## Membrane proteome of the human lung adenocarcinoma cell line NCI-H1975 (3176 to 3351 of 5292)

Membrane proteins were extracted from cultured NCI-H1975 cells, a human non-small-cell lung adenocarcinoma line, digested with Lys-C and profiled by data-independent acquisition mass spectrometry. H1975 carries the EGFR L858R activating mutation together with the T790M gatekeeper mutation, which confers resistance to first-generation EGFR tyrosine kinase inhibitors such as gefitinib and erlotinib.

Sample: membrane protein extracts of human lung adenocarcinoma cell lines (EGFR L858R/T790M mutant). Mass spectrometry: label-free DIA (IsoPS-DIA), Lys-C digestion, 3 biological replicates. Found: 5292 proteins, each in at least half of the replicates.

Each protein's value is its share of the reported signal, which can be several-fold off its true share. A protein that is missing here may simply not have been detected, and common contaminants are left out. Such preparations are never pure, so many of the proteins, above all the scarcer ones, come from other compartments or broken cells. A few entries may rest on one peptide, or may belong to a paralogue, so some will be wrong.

EDC3 – Enhancer of mRNA-decapping protein 3	22 ppm, known location: cytoplasm and p-body
SLC19A2 – Thiamine transporter 1	22 ppm, known location: cell membrane
B3GAT3 – Galactosylgalactosylxylosylprotein 3-beta-glucuronosyltransferase 3	22 ppm, known location: Golgi
WDR82 – WD repeat-containing protein 82	22 ppm, known location: nucleus and chromosome
KIF11 – Kinesin-like protein KIF11	22 ppm, known location: cytoplasm and cytoskeleton
UGT1A6 – UDP-glucuronosyltransferase 1A6	22 ppm, known location: microsome and endoplasmic reticulum
DOCK6 – Dedicator of cytokinesis protein 6	22 ppm, known location: cytoplasm and perinuclear region
PIGH – Phosphatidylinositol N-acetylglucosaminyltransferase subunit H	22 ppm, known location: cytoplasm
RCL1 – RNA 3'-terminal phosphate cyclase-like protein	22 ppm, known location: nucleus and nucleolus
PLEK2 – Pleckstrin-2	22 ppm, known location: cell projection and lamellipodium membrane
ATRIP – ATR-interacting protein	22 ppm, known location: nucleus
CARS2 – Probable cysteine--tRNA ligase, mitochondrial	22 ppm, known location: mitochondrion
CLINT1 – Clathrin interactor 1	22 ppm, known location: cytoplasm and perinuclear region
AP1S1 – AP-1 complex subunit sigma-1A	22 ppm, known location: Golgi and cytoplasmic vesicle membrane
CCDC171 – Coiled-coil domain-containing protein 171	22 ppm
TMEM237 – Transmembrane protein 237	22 ppm, known location: membrane and cell projection
GNPAT – Dihydroxyacetone phosphate acyltransferase	22 ppm, known location: peroxisome
PFDN6 – Prefoldin subunit 6	22 ppm
UBE2Q1/UBE2Q2 – Ubiquitin-conjugating enzyme E2 Q1	22 ppm, known location: nucleus and cell projection
NDUFS2 – NADH dehydrogenase [ubiquinone] iron-sulfur protein 2, mitochondrial	22 ppm, known location: mitochondrion
EXD2 – Exonuclease 3'-5' domain-containing protein 2	22 ppm, known location: mitochondrion and nucleus
AK1 – Adenylate kinase isoenzyme 1	22 ppm, known location: cytoplasm
HPS3 – BLOC-2 complex member HPS3	22 ppm, known location: cytoplasm and cytosol
CSTF3 – Cleavage stimulation factor subunit 3	22 ppm, known location: nucleus
AUP1 – Lipid droplet-regulating VLDL assembly factor AUP1	22 ppm, known location: endoplasmic reticulum and lipid droplet
SIN3A – Paired amphipathic helix protein Sin3a	22 ppm, known location: nucleus and nucleolus
GPS2 – G protein pathway suppressor 2	22 ppm, known location: nucleus and mitochondrion
FAM3A – Protein FAM3A	22 ppm, known location: secreted
PCGF1 – Polycomb group RING finger protein 1	22 ppm, known location: nucleus
ARPC5 – Actin-related protein 2/3 complex subunit 5	22 ppm, known location: cytoplasm and cytoskeleton
TYRO3 – Tyrosine-protein kinase receptor TYRO3	22 ppm, known location: cell membrane
DNMT1 – DNA (cytosine-5)-methyltransferase 1	22 ppm, known location: nucleus
PTGR2 – Prostaglandin reductase 2	22 ppm, known location: cytoplasm
SMG1 – Serine/threonine-protein kinase SMG1	22 ppm, known location: nucleus and cytoplasm
CLCC1 – Chloride channel CLIC-like protein 1	22 ppm, known location: endoplasmic reticulum
NAA30 – N-alpha-acetyltransferase 30	22 ppm, known location: cytoplasm and nucleus
VCPIP1 – Deubiquitinating protein VCPIP1	22 ppm, known location: nucleus and cytoplasm
MRPL33 – Large ribosomal subunit protein bL33m	22 ppm, known location: mitochondrion
MORC2 – ATPase MORC2	22 ppm, known location: nucleus and cytoplasm
XPNPEP1 – Xaa-Pro aminopeptidase 1	22 ppm, known location: cytoplasm and cytosol
DHX8 – ATP-dependent RNA helicase DHX8	22 ppm, known location: nucleus
GTF3C3 – General transcription factor 3C polypeptide 3	22 ppm, known location: nucleus
ELOVL6 – Very long chain fatty acid elongase 6	22 ppm, known location: endoplasmic reticulum
RPS27L – Ribosomal protein eS27-like	22 ppm
SNX5 – Sorting nexin-5	22 ppm, known location: endosome and early endosome
LIMK1 – LIM domain kinase 1	22 ppm, known location: cytoplasm and nucleus
CAMK2D – Calcium/calmodulin-dependent protein kinase type II subunit delta	22 ppm, known location: cell membrane and sarcolemma
MRPL35 – Large ribosomal subunit protein bL35m	21 ppm, known location: mitochondrion
ELFN2 – Protein phosphatase 1 regulatory subunit 29	21 ppm, known location: membrane
BTF3L4 – Transcription factor BTF3 homolog 4	21 ppm
ITGA1 – Integrin alpha-1	21 ppm, known location: membrane
DAD1 – Dolichyl-diphosphooligosaccharide--protein glycosyltransferase subunit DAD1	21 ppm, known location: endoplasmic reticulum
RPS6KB2 – Ribosomal protein S6 kinase beta-2	21 ppm, known location: cytoplasm and nucleus
EPN2 – Epsin-2	21 ppm, known location: cytoplasm and cytoplasmic vesicle
ARHGAP5 – Rho GTPase-activating protein 5	21 ppm, known location: cytoplasm and cell membrane
WDR43 – WD repeat-containing protein 43	21 ppm, known location: nucleus and nucleolus
SELENOT – Thioredoxin reductase-like selenoprotein T	21 ppm, known location: endoplasmic reticulum
TMEM164 – Transmembrane protein 164	21 ppm, known location: membrane
INTS9 – Integrator complex subunit 9	21 ppm, known location: nucleus and cytoplasm
BLTP1 – Bridge-like lipid transfer protein family member 1	21 ppm, known location: cell membrane and endoplasmic reticulum
FUBP3 – Far upstream element-binding protein 3	21 ppm, known location: nucleus
PPP4R3B – Serine/threonine-protein phosphatase 4 regulatory subunit 3B	21 ppm, known location: cytoplasm and cytoskeleton
YTHDC1 – YTH domain-containing protein 1	21 ppm, known location: nucleus
TSG101 – Tumor susceptibility gene 101 protein	21 ppm, known location: cytoplasm and early endosome membrane
CCDC137 – Coiled-coil domain-containing protein 137	21 ppm, known location: chromosome
LARP4B – La-related protein 4B	21 ppm, known location: cytoplasm and cytosol
RIN3 – Ras and Rab interactor 3	21 ppm, known location: cytoplasm and cytoplasmic vesicle
TLR2 – Toll-like receptor 2	21 ppm, known location: membrane and cytoplasmic vesicle
YBEY – Endoribonuclease YbeY	21 ppm, known location: nucleus
SFSWAP – Splicing factor, suppressor of white-apricot homolog	21 ppm, known location: nucleus
VPS16 – Vacuolar protein sorting-associated protein 16 homolog	21 ppm, known location: late endosome membrane and lysosome
GOPC – Golgi-associated PDZ and coiled-coil motif-containing protein	21 ppm, known location: cytoplasm and Golgi
MMP15 – Matrix metalloproteinase-15	21 ppm, known location: membrane
LRRC40 – Leucine-rich repeat-containing protein 40	21 ppm
SHCBP1 – SHC SH2 domain-binding protein 1	21 ppm, known location: midbody and cytoplasm
TUBGCP3 – Gamma-tubulin complex component 3	21 ppm, known location: cytoplasm and cytoskeleton
ARID2 – AT-rich interactive domain-containing protein 2	21 ppm, known location: nucleus
EIF1AY/EIF1AX – Eukaryotic translation initiation factor 1A, Y-chromosomal	21 ppm, known location: cytoplasm
COQ2 – 4-hydroxybenzoate polyprenyltransferase, mitochondrial	21 ppm, known location: mitochondrion
VEZF1 – Vascular endothelial zinc finger 1	21 ppm, known location: nucleus
POLRMT – DNA-directed RNA polymerase, mitochondrial	21 ppm, known location: mitochondrion
ABHD17B – Alpha/beta hydrolase domain-containing protein 17B	21 ppm, known location: cell membrane and recycling endosome membrane
ALDH16A1 – Aldehyde dehydrogenase family 16 member A1	21 ppm
MIA2 – Melanoma inhibitory activity protein 2	21 ppm, known location: endoplasmic reticulum
PATJ – InaD-like protein	21 ppm, known location: cell junction and tight junction
PNO1 – RNA-binding protein PNO1	21 ppm, known location: nucleus and nucleolus
HMGCS1 – Hydroxymethylglutaryl-CoA synthase, cytoplasmic	21 ppm, known location: cytoplasm
MT-ND5 – NADH-ubiquinone oxidoreductase chain 5	21 ppm, known location: mitochondrion
CERK – Ceramide kinase	21 ppm, known location: cytoplasm and cell membrane
RANBP3 – Ran-binding protein 3	21 ppm, known location: cytoplasm and nucleus
PEX3 – Peroxisomal biogenesis factor 3	21 ppm, known location: peroxisome
DRAM2 – DNA damage-regulated autophagy modulator protein 2	21 ppm, known location: lysosome and photoreceptor inner segment
NUP210 – Nuclear pore membrane glycoprotein 210	21 ppm, known location: nucleus and nuclear pore complex
VPS39 – Vam6/Vps39-like protein	21 ppm, known location: cytoplasm and lysosome
TLN2 – Talin-2	21 ppm, known location: cytoplasm and cell junction
ZC3H7A – Zinc finger CCCH domain-containing protein 7A	21 ppm, known location: nucleus
OVCA2 – Esterase OVCA2	21 ppm
ABHD17C – Alpha/beta hydrolase domain-containing protein 17C	21 ppm, known location: recycling endosome membrane and cell projection
ARHGEF17 – Rho guanine nucleotide exchange factor 17	21 ppm
UQCRQ – Cytochrome b-c1 complex subunit 8	21 ppm, known location: mitochondrion
STS – Steryl-sulfatase	21 ppm, known location: cytoplasmic vesicle and secretory vesicle
AGFG1 – Arf-GAP domain and FG repeat-containing protein 1	21 ppm, known location: nucleus and cytoplasmic vesicle
SF3B4 – Splicing factor 3B subunit 4	21 ppm, known location: nucleus
EPN1 – Epsin-1	21 ppm, known location: cytoplasm and cell membrane
COG1 – Conserved oligomeric Golgi complex subunit 1	21 ppm, known location: Golgi
MRPL46 – Large ribosomal subunit protein mL46	21 ppm, known location: mitochondrion
TTI2 – TELO2-interacting protein 2	21 ppm
ZDHHC2 – Palmitoyltransferase ZDHHC2	21 ppm, known location: postsynaptic density and postsynaptic recycling endosome membrane
FAM216A – Protein FAM216A	21 ppm
BLVRA – Biliverdin reductase A	21 ppm, known location: cytoplasm and cytosol
PCNT – Pericentrin	21 ppm, known location: cytoplasm and cytoskeleton
RBM4B/RBM4 – RNA-binding protein 4B	21 ppm, known location: nucleus and nucleolus
PTK2 – Focal adhesion kinase 1	21 ppm, known location: cell junction and focal adhesion
ABCA1 – Phospholipid-transporting ATPase ABCA1	21 ppm, known location: cell membrane and endosome
KYNU – Kynureninase	21 ppm, known location: cytoplasm and cytosol
STUB1 – E3 ubiquitin-protein ligase CHIP	21 ppm, known location: cytoplasm and nucleus
MACROD1 – ADP-ribose glycohydrolase MACROD1	21 ppm, known location: nucleus
PBRM1 – Protein polybromo-1	21 ppm, known location: nucleus
RBMX2 – RNA-binding motif protein, X-linked 2	21 ppm, known location: nucleus
TPCN1 – Two pore channel protein 1	21 ppm, known location: lysosome and endosome membrane
MAP3K20 – Mitogen-activated protein kinase kinase kinase 20	21 ppm, known location: cytoplasm and nucleus
TXNDC9 – Thioredoxin domain-containing protein 9	21 ppm, known location: cytoplasm and nucleus
UMODL1 – Uromodulin-like 1	21 ppm, known location: cell membrane and cytoplasm
PGM3 – Phosphoacetylglucosamine mutase	21 ppm
EPDR1 – Mammalian ependymin-related protein 1	21 ppm, known location: lysosome and secreted
NAV1 – Neuron navigator 1	21 ppm, known location: cytoplasm and cytoskeleton
RPA3 – Replication protein A 14 kDa subunit	21 ppm, known location: nucleus
CMPK1 – UMP-CMP kinase	20 ppm, known location: nucleus and cytoplasm
TMEM135 – Transmembrane protein 135	20 ppm, known location: mitochondrion and peroxisome
MICAL2 – [F-actin]-monooxygenase MICAL2	20 ppm, known location: nucleus and cytoplasm
IDH3A – Isocitrate dehydrogenase [NAD] subunit alpha, mitochondrial	20 ppm, known location: mitochondrion
SDAD1 – Protein SDA1 homolog	20 ppm, known location: nucleus and nucleolus
EIF4E – Eukaryotic translation initiation factor 4E	20 ppm, known location: cytoplasm and p-body
NEDD4 – E3 ubiquitin-protein ligase NEDD4	20 ppm, known location: cytoplasm and nucleus
LOXL2 – Lysyl oxidase homolog 2	20 ppm, known location: secreted and extracellular space
CDC45 – Cell division control protein 45 homolog	20 ppm, known location: nucleus and chromosome
PPP5C – Serine/threonine-protein phosphatase 5	20 ppm, known location: nucleus and cytoplasm
PPP6R1 – Serine/threonine-protein phosphatase 6 regulatory subunit 1	20 ppm, known location: cytoplasm
EEPD1 – Endonuclease/exonuclease/phosphatase family domain-containing protein 1	20 ppm
OTUB1 – Ubiquitin thioesterase OTUB1	20 ppm, known location: cytoplasm
H6PD – GDH/6PGL endoplasmic bifunctional protein	20 ppm, known location: endoplasmic reticulum
ECI2 – Enoyl-CoA delta isomerase 2	20 ppm, known location: mitochondrion and peroxisome
MED23 – Mediator of RNA polymerase II transcription subunit 23	20 ppm, known location: nucleus
LANCL2 – LanC-like protein 2	20 ppm, known location: nucleus and cytoplasm
CGGBP1 – CGG triplet repeat-binding protein 1	20 ppm, known location: nucleus
WDR46 – WD repeat-containing protein 46	20 ppm, known location: nucleus and nucleolus
P2RX4 – P2X purinoceptor 4	20 ppm, known location: cell membrane and lysosome
MFSD8 – Major facilitator superfamily domain-containing protein 8	20 ppm, known location: endosome membrane and lysosome
SF1 – Splicing factor 1	20 ppm, known location: nucleus
GALNT4 – Polypeptide N-acetylgalactosaminyltransferase 4	20 ppm, known location: Golgi
RCC1 – Regulator of chromosome condensation	20 ppm, known location: nucleus and chromosome
PPP4C – Serine/threonine-protein phosphatase 4 catalytic subunit	20 ppm, known location: cytoplasm and nucleus
WBP11 – WW domain-binding protein 11	20 ppm, known location: nucleus and cytoplasm
HSDL1 – Inactive hydroxysteroid dehydrogenase-like protein 1	20 ppm, known location: mitochondrion
DDX28 – Probable ATP-dependent RNA helicase DDX28	20 ppm, known location: nucleus and mitochondrion
UTP15 – U3 small nucleolar RNA-associated protein 15 homolog	20 ppm, known location: nucleus and nucleolus
EFR3B – Protein EFR3 homolog B	20 ppm, known location: cell membrane and cytoplasm
NR3C1 – Glucocorticoid receptor	20 ppm, known location: cytoplasm and nucleus
VPS26B – Vacuolar protein sorting-associated protein 26B	20 ppm, known location: cytoplasm and membrane
TMEM115 – Transmembrane protein 115	20 ppm, known location: Golgi
TMEM41B – Transmembrane protein 41B	20 ppm, known location: endoplasmic reticulum and endomembrane system
SNRPF – Small nuclear ribonucleoprotein F	20 ppm, known location: cytoplasm and cytosol
ARHGEF10 – Rho guanine nucleotide exchange factor 10	20 ppm
MAPKAPK2 – MAP kinase-activated protein kinase 2	20 ppm, known location: cytoplasm and nucleus
FANCD2 – Fanconi anemia group D2 protein	20 ppm, known location: nucleus
DCUN1D1 – DCN1-like protein 1	20 ppm, known location: nucleus and cytoplasm
DCBLD1 – Discoidin, CUB and LCCL domain-containing protein 1	20 ppm, known location: membrane
CHMP2B – Charged multivesicular body protein 2b	20 ppm, known location: cytoplasm and cytosol
TSPAN4 – Tetraspanin-4	20 ppm, known location: cell membrane
SDF4 – 45 kDa calcium-binding protein	20 ppm, known location: Golgi and cytoplasm
DPY19L4 – Probable C-mannosyltransferase DPY19L4	20 ppm, known location: membrane
DNAJC2 – DnaJ homolog subfamily C member 2	20 ppm, known location: nucleus and cytoplasm
SEC24B – Protein transport protein Sec24B	20 ppm, known location: cytoplasmic vesicle and copii-coated vesicle membrane
MRPL39 – Large ribosomal subunit protein mL39	20 ppm, known location: mitochondrion
NIPSNAP1 – Protein NipSnap homolog 1	20 ppm, known location: mitochondrion
COX7B – Cytochrome c oxidase subunit 7B, mitochondrial	20 ppm, known location: mitochondrion